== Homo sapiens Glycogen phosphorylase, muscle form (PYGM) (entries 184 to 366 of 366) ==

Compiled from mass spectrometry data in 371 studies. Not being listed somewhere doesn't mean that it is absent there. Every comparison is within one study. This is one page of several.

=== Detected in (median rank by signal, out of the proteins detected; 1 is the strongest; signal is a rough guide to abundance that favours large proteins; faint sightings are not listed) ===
• carotid atherosclerotic plaque — rank 2400 of 4400 (1 study)
• nasal mucosa — rank 2300 of 4000 (1 study)
• olfactory mucosa — rank 2100 of 3300 (1 study)
• vertebra bone marrow — rank 2700 of 5400 (1 study)
• monocyte-derived mature dendritic cells (Homo sapiens with Human alphaherpesvirus 2) — rank 2300 of 3900 (1 study)
• gingival fibroblasts (Homo sapiens with Human alphaherpesvirus 1) — rank 2700 of 5200 (1 study)
• pleura — rank 2800 of 5500 (1 study)
• cancer cell lines — rank 3200 of 7300 (1 study)
• kidney tubules — rank 2700 of 5000 (1 study)
• MCF7-TR cells — rank 2100 of 3100 (1 study)
• AGS cells — rank 2800 of 5300 (3 studies, 2700 to 3700)
• iPSC-derived midbrain progenitor cells — rank 3100 of 6700 (1 study)
• MEG-01 cells — rank 3300 of 7300 (2 studies, 2200 to 4400)
• liver endothelial cells — rank 3500 of 8400 (1 study)
• pancreatic stroma — rank 2800 of 5300 (1 study)
• melanoma — rank 3000 of 6100 (2 studies, 1900 to 4200)
• cultured adipocytes — rank 3000 of 6000 (1 study)
• brain organoids (Homo sapiens with Oropouche virus) — rank 2900 of 5200 (1 study)
• bone marrow mesenchymal stem cells — rank 2500 of 4000 (1 study)
• lung — rank 3700 of 8800 (3 studies, 3400 to 4300)
• metastatic pancreatic ductal adenocarcinoma tumor — rank 3400 of 7000 (1 study)
• kidney cortex — rank 3200 of 6200 (1 study)
• articular chondrocytes — rank 3500 of 7200 (1 study)
• anterior lens capsule — rank 3100 of 5500 (1 study)
• kidney endothelial cells — rank 3900 of 8500 (1 study)
• cardiac endothelial cells — rank 3900 of 8400 (1 study)
• kidney tubulointerstitium — rank 3500 of 6800 (1 study)
• LNCaP cells — rank 3500 of 6400 (2 studies, 3200 to 3700)
• blood outgrowth endothelial cells — rank 3900 of 8300 (1 study)
• coronary artery smooth muscle cells — rank 2700 of 3800 (1 study)
• A2780 cells — rank 3800 of 7600 (2 studies, 3100 to 4500)
• induced pluripotent stem cells — rank 3900 of 7800 (8 studies, middle half 1500 to 4300)
• Huh7 cells — rank 4200 of 9000 (2 studies, 3200 to 5200)
• iPSC-derived cardiomyocyte differentiation culture — rank 3000 of 4400 (1 study)
• SCC13 cells — rank 3000 of 4400 (1 study)
• breast tumor — rank 3200 of 4800 (2 studies, 1800 to 4600)
• tumor — rank 3700 of 6200 (1 study)
• lung endothelial cells — rank 4300 of 8500 (1 study)
• mesenchymal stem cells — rank 4100 of 7500 (1 study)
• JHOC-5 cells — rank 3400 of 5100 (1 study)
• cultured breast cell line — rank 4000 of 6900 (1 study)
• aortic endothelial cells — rank 4400 of 8600 (1 study)
• brain endothelial cells — rank 4400 of 8500 (1 study)
• CaOV3 cells — rank 3400 of 5000 (1 study)
• HMC3 cells — rank 4400 of 8100 (2 studies, 3800 to 4900)
• exocrine pancreas parenchyma — rank 3700 of 5900 (1 study)
• colon organoids — rank 4200 of 7500 (1 study)
• A431 cells — rank 4400 of 7900 (1 study)
• endothelial colony forming cells — rank 4600 of 8300 (1 study)
• iPSC-derived myoblasts — rank 3900 of 5700 (1 study)
• embryonic stem cells — rank 4900 of 9000 (1 study)
• CD34+ hematopoietic stem/progenitor cells — rank 4300 of 7000 (1 study)
• exocrine pancreas — rank 4300 of 6700 (1 study)
• embryoid bodies — rank 4600 of 7200 (1 study)
• BLM cells — rank 4800 of 7700 (1 study)
• patient-derived tumoroids — rank 4500 of 6600 (1 study)
• K562 cells — rank 5200 of 8000 (2 studies, 4800 to 5500)
• HT-1080 cells — rank 5200 of 8200 (1 study)
• PSN1 cells — rank 5800 of 8900 (1 study)
• foreskin fibroblasts — rank 5900 of 8800 (1 study)
• ovarian tumor — rank 6100 of 8900 (1 study)
• prostate cancer cells — rank 6600 of 9600 (1 study)
• SK-MEL-28 cells — rank 7300 of 11000 (1 study)
• 1321N1 cells — rank 7500 of 11000 (1 study)

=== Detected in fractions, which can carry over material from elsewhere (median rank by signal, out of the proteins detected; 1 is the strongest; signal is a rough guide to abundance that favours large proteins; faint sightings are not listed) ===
• spinal cord, synaptoneurosomes — rank 51 of 5500 (1 study)
• skeletal muscle, mitochondria-enriched fraction — rank 79 of 1100 (1 study)
• IMR-90 cells, insoluble fraction — rank 210 of 7300 (1 study)
• retina, extracellular vesicles — rank 110 of 1300 (1 study)
• angular gyrus, Sarkosyl-soluble fraction — rank 220 of 4000 (1 study)
• cerebral cortex, synaptoneurosomes — rank 310 of 5400 (1 study)
• retina, lysis buffer extract — rank 300 of 4400 (1 study)
• retinal pigment epithelium, mitochondria-enriched fraction — rank 320 of 4100 (1 study)
• prefrontal cortex, small extracellular vesicles — rank 110 of 440 (1 study)
• Brodmann area 39 cortex, sarkosyl-insoluble fraction — rank 210 of 1200 (1 study)
• A431 cells, culture medium — rank 200 of 1100 (1 study)
• brain, total lysate — rank 200 of 1100 (1 study)
• frontal cortex, high-speed pellet — rank 220 of 1100 (1 study)
• spinal cord, insoluble fraction — rank 180 of 690 (1 study)
• cerebral cortex, microvessels — rank 550 of 6100 (1 study)
• angular gyrus, sarkosyl-insoluble fraction — rank 630 of 7500 (1 study)
• rhabdomyosarcoma cells, membranes — rank 430 of 3300 (1 study)
• retina, RIPA buffer extract — rank 510 of 4600 (1 study)
• white matter, extracellular vesicles — rank 460 of 3500 (1 study)
• hippocampus, lysis buffer extract — rank 530 of 4300 (1 study)
• frontal cortex, extracellular matrix — rank 260 of 900 (1 study)
• brain, extracellular vesicles — rank 440 of 2400 (2 studies, 400 to 480)
• HaCaT cells, culture medium — rank 320 of 1100 (1 study)
• brain microvessels, microvessels — rank 410 of 1600 (1 study)
• middle frontal gyrus, membranes — rank 470 of 1700 (1 study)
• brain microvascular endothelial cells, extracellular vesicles — rank 810 of 2900 (1 study)
• hippocampus, RIPA buffer extract — rank 1100 of 4200 (1 study)
• brain white matter, myelin — rank 1200 of 4600 (1 study)
• IMR-90 cells, soluble fraction — rank 1700 of 7100 (1 study)
• foreskin fibroblasts, cytoplasm — rank 1800 of 5900 (1 study)
• A549 cells, late endosomes (Homo sapiens with Influenza A virus) — rank 2000 of 7200 (1 study)

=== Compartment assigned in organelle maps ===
• cytosol — NCI-H727 cells, SGBS adipocytes, SGBS preadipocytes

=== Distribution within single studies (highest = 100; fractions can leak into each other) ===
• HCC38 cells 100, HCC1143 cells 97, SUM149PT cells 79, MDA-MB-157 cells 63, down to T47D cells 21
• induced pluripotent stem cells 100, RKO cells 7, HT-29 cells 2
• embryonic stem cells 100, embryoid bodies 78, foreskin fibroblasts 50
• ALL-PO cells 100, Kasumi-10 cells 71, TANOUE cells 68, MOLT-3 cells 24, down to COG-LL-356h cells 9
• adipocytes 100, white adipose tissue 57, stromal vascular fraction 24
• SK-MEL-2 cells 100, LPS141 cells 51, NCI-H1975 cells 47, MCF7 cells 41, down to K562 cells 7
• astrocytes membranes 100, GIN8 cells membranes 43, GIN31 cells membranes 40, GIN28 cells membranes 33
• CaOV3 cells 100, SK-OV-3 cells 52, OVSAHO cells 50, JHOC-5 cells 43, down to NIH:OVCAR-3 cells 21

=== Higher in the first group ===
• human clear cell renal cell carcinoma (ccRCC) cell line cells | STBD1 siRNA knockdown vs control siRNA | 1.7x (n=3)
• differentiated epithelial cells of human colon organoids grown in vitro vs stem cells of human colon organoids grown in vitro | differentiated cells vs stem cells | 1.7x (n=3)
• adipocytes differentiated in culture from stromal vascular fraction cells of human subcutaneous adipose tissue | rosiglitazone vs solvent control | 1.7x (n=7)
• human GSC456 glioblastoma stem cells | YRDC knockdown vs control knockdown, both in high threonine medium | 1.7x (n=4)
• human embryonic stem cell-derived skeletal muscle myotubes (GENEA016 line) differentiated in culture | testosterone, follistatin and myokine cocktail combined vs untreated | 2.6x (n=3)
• human embryonic stem cell-derived skeletal muscle myotubes (GENEA016 line) differentiated in culture | follistatin vs untreated | 2.7x (n=3)
• human HT29 colorectal cancer cells | PHD2 and GSTP1 double knockout vs control | 1.7x (n=3)
• human hiPSC-derived Ngn2-induced neurons vs human hiPSCs | Ngn2-induced neurons (18 days) vs hiPSCs | 2.8x (n=2)
• H9 human embryonic stem cells differentiating into induced neurons by NGN2 induction | day 8 vs day 0 of neuronal differentiation | 1.7x (n=2)
• H9 human embryonic stem cells differentiating into induced neurons by NGN2 induction | day 10 vs day 0 of neuronal differentiation | 2.3x (n=2)
• H9 human embryonic stem cells differentiating into induced neurons by NGN2 induction | day 12 vs day 0 of neuronal differentiation | 2.9x (n=2)
• human iPSC-derived cells carrying doxycycline-inducible NGN2, cultured feeder-free | day 7 of neuronal induction vs undifferentiated iPSCs | 4.5x (n=3)
• human iPSC-derived cells carrying doxycycline-inducible NGN2, cultured feeder-free | day 14 of neuronal induction vs undifferentiated iPSCs | 3.7x (n=3)
• human iPSC-derived cardiomyocytes | day 60 vs day 5 of maturation, wild type | 24x (n=3)
• human iPSC-derived cardiomyocytes | day 60 vs day 5 of maturation, cTnC D65A mutant | 15x (n=3)
• human KOLF2.1J iPSCs differentiated into neurons in culture | day 10 of neuronal differentiation vs undifferentiated iPSCs | 1.8x (n=5)
• human NGN3-inducible iPSC-derived neurons (NGN3m line) differentiated in culture | day 5 vs day 3 of doxycycline-induced NGN3 differentiation | quantified only in Day 5 (n=3)
• human K029A melanoma cells | chronic BRAF-inhibitor resistant vs parental, both DMSO-treated | 1.9x (n=3)
• human LNCaP prostate cancer cells vs human RWPE-1 benign prostate epithelial cells | LNCaP prostate cancer cells vs benign RWPE-1 cells, both in MEM | 1.6x (n=3)
• human LNCaP cells grown in charcoal-stripped serum medium | 10 nM R1881 vs ethanol vehicle | 2.1x (n=3)
• human LUHMES cells differentiated towards neurons in culture | day 15 of differentiation vs day 0, wild type | 1.6x (n=3)
• human MHH-ES-1 Ewing sarcoma cells with doxycycline-inducible EWSR1-FLI1 shRNA | doxycycline-induced EWSR1-FLI1 knockdown vs untreated | 1.6x (n=3)
• primary human myotubes differentiated in culture from skeletal muscle myoblasts in serum-free medium | IGF1 supplementation vs none, day 5 of differentiation | 4.2x (n=4)
• primary human myotubes differentiated in culture from skeletal muscle myoblasts in serum-free medium | IGF1 supplementation vs none, day 7 of differentiation | 4.2x (n=4)
• primary human myotubes differentiated in culture from skeletal muscle myoblasts in serum-free medium | IGF1 supplementation vs none, day 8 of differentiation | 4.8x (n=4)
• primary human myotubes differentiated in culture from skeletal muscle myoblasts in serum-free medium | IGF1 supplementation vs none, day 9 of differentiation | 6.2x (n=4); this study has 2 more such comparisons
• human RD-ES Ewing sarcoma cells with doxycycline-inducible EWSR1-FLI1 shRNA | doxycycline-induced EWSR1-FLI1 knockdown vs untreated | 1.6x (n=3)
• human SK-MEL-2 melanoma cells | CDS2 knockout vs control sgRNA | 5.7x (n=4)
• human WERI-RB1 retinoblastoma cells | etoposide-resistant WERI-ETOR vs parental WERI-RB1 | 2.1x (n=5)
• laser-microdissected formalin-fixed post-mortem human brain tissue | MS chronic inactive lesion vs control white matter | 4x (n=3)
• laser-microdissected formalin-fixed post-mortem human brain tissue | MS chronic inactive lesion vs MS periplaque white matter | 4.1x (n=3)

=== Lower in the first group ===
• human 22Rv1 prostate cancer cells vs human RWPE-1 benign prostate epithelial cells | 22Rv1 prostate cancer cells vs benign RWPE-1 cells, both in MEM | 2.3x (n=3)
• adrenal gland tissue from children | adrenocortical tumour vs normal adrenal tissue | 2.7x (n=32)
• human bone marrow-derived mesenchymal stromal cells expanded in culture | adipogenic differentiation (14 days) vs undifferentiated | 1.7x (n=5)
• surgically resected breast tissue from patients with triple-negative breast cancer | triple-negative breast tumor vs matched adjacent non-tumor tissue | 1.8x (n=9)
• 10-week cortical organoids differentiated from human induced pluripotent stem cells vs human induced pluripotent stem cells (UCLiOO017-A-1 line) | cortical organoids (IDMA medium) vs undifferentiated iPSCs | quantified only in iPSC (n=3)
• embryoid bodies differentiated from human hi12 iPSCs vs human hi12 induced pluripotent stem cells | embryoid bodies vs iPSCs | 1.4x (n=3)
• pan-cytokeratin-positive keratinocytes laser-microdissected from FFPE skin biopsies of people | toxic epidermal necrolysis vs healthy skin | 1.7x (n=5)
• human gingival fibroblasts cultured in vitro | HSV-1 infection 72 h vs 0 h | 1.7x (n=3)
• infrarenal abdominal aorta tissue from human adults | aneurysm tissue without thrombus vs control aorta | 7.5x (n=5)
• human iPSC-derived endothelial cells vs human induced pluripotent stem cells | iPSC-derived endothelial cells (day 21) vs undifferentiated iPSCs | quantified only in iPSC (n=3)
• human KOLF2.1J iPSCs differentiated into neurons in culture | day 3 of neuronal differentiation vs undifferentiated iPSCs | 2.4x (n=5)
• human KOLF2.1J iPSCs differentiated into neurons in culture | day 28 of neuronal differentiation vs undifferentiated iPSCs | 1.7x (n=5)
• human Ff-I01 iPSCs differentiated into hepatocyte-like cells in 2D culture | day 7 of differentiation vs day 0 iPSCs | 4.1x (n=3)
• human Ff-I01 iPSCs differentiated into hepatocyte-like cells in 2D culture | day 9 of differentiation vs day 0 iPSCs | 4.7x (n=3)
• human Ff-I01 iPSCs differentiated into hepatocyte-like cells in 2D culture | day 11 of differentiation vs day 0 iPSCs | 5.2x (n=3)
• human Ff-I01 iPSCs differentiated into hepatocyte-like cells in 2D culture | day 13 of differentiation vs day 0 iPSCs | 4.8x (n=3)
• human Ff-I01 iPSCs differentiated into hepatocyte-like cells in 2D culture | day 21 of differentiation vs day 0 iPSCs | 4x (n=3)
• left ventricular myocardium of human hearts | HFrEF with right ventricular dysfunction vs non-failing donor hearts | 1.8x (n=10)
• early-stage non-small cell lung cancer tumours | squamous cell carcinoma vs adenocarcinoma | 1.5x (n=32)
• early-stage non-small cell lung cancer tumours | large cell carcinoma vs adenocarcinoma | 1.9x (n=22)
• human induced pluripotent stem cell-derived retinal pigment epithelium monolayers | 48 h after enzymatic dissociation vs undissociated monolayer | 1.6x (n=3)
• right ventricular myocardium of human hearts | HFrEF without right ventricular dysfunction vs non-failing donor hearts | 1.8x (n=10)
• right ventricular myocardium of human hearts | HFrEF with right ventricular dysfunction vs non-failing donor hearts | 2.4x (n=10)
• in vitro differentiated human SGBS adipocytes | rosiglitazone vs DMSO (8 days) | 1.7x (n=3)
• in vitro differentiated human SGBS adipocytes | 10 µM TBBPA vs DMSO (8 days) | 2x (n=4)
• in vitro differentiated human SGBS adipocytes | 10 µM TBBPS vs DMSO (8 days) | 1.7x (n=4)
• in vitro differentiated human SGBS adipocytes | 10 µM TCBPA vs DMSO (8 days) | 1.9x (n=4)
• in vitro differentiated human SGBS adipocytes | 10 µM TCBPS vs DMSO (8 days) | 1.6x (n=4)
• human pluripotent stem cells differentiating into cerebral organoids | 4 days vs 0 min of differentiation | 1.6x (n=4)
• human UM-Chor1 chordoma cells expressing Cas9 | TBXT-inhibiting DARPin D4 vs control DARPin E3_5, both with non-targeting sgRNA | 1.8x (n=3)

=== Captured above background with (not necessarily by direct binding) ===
• StcE E447D mucin pull-downs from human Capan-2 pancreatic cancer cell lysate vs human Capan-2 pancreatic cancer cell lysate | StcE E447D pull-down vs unenriched lysate | 320x (n=3)
• streptavidin pull-downs of APEX-ABCC4 proximity labeling in ABCC4-knockout HEK293 cells | APEX-ABCC4 vs knockout cells without APEX construct, DMSO-treated | quantified only in ABCC4 DMSO (n=2)
• streptavidin pull-downs from human cells with doxycycline-induced NRAS Q61R expression after 14 days of senescence induction | 673A-MA probe pull-down vs DMSO no-probe control | 8.6x (n=4)

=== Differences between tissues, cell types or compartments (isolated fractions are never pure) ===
• Homo sapiens | primary adipocytes vs stromal vascular fraction | 4.1x higher (n=7)
• Homo sapiens | cultured fibroblasts vs cultured keratinocytes | 2.7x lower (n=5)
• Homo sapiens | foreskin fibroblasts vs H9 embryonic stem cells | 2.3x lower (n=3)
• Homo sapiens | foreskin fibroblasts vs HS980 embryonic stem cells | 2x lower (n=3)
• Homo sapiens foreskin fibroblasts | nuclear vs cytoplasmic fraction, mock-infected | 11x lower (n=3)
• Homo sapiens | immortalized HCMEC/D3 cells vs primary HBMVEC | 2.5x higher (n=3)
• Homo sapiens | HT-29 cells vs iPSCs | 39x lower (n=3)
• Homo sapiens | KURAMOCHI vs CAOV3 cells | 2x lower (n=6)
• laser-microdissected formalin-fixed paraffin-embedded lung sections from people with idiopathic pulmonary fibrosis | blood vessels vs alveoli | 4x higher (n=3)
• Homo sapiens | RKO cells vs iPSCs | 15x lower (n=3)
• Homo sapiens skeletal muscle | type II vs type I fibers, before training | 1.8x higher (n=12)
• Homo sapiens skeletal muscle | type II vs type I fibers, before training | 1.9x higher (n=12)
• Homo sapiens skeletal muscle fibers | fast-twitch vs slow-twitch fibers, before training | 2x higher (n=5)
• Homo sapiens | type 2 vs type 1 fibres, before training | 1.7x higher (n=4)
• Homo sapiens | whole adipose tissue vs stromal vascular fraction | 2.4x higher (n=7)